## TG 18:1_44:9

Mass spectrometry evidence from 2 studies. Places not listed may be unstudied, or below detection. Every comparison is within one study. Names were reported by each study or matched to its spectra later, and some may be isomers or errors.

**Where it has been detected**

- liver (Mus musculus) | 1 study
- liver tumor (Mus musculus) | 1 study

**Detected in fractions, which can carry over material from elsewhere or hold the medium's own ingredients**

- SH-SY5Y cells, endolysosomes (Homo sapiens) | 1 study

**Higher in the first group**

- high fat diet vs control diet, both PBS injected, in liver of adult male C57BL/6N mice: 13x (n=4)
- tumor vs adjacent liver, high fat diet with diethylnitrosamine, in hepatocellular carcinoma tumor tissue of adult male C57BL/6N mice vs liver of adult male C57BL/6N mice: 4.6x (n=4)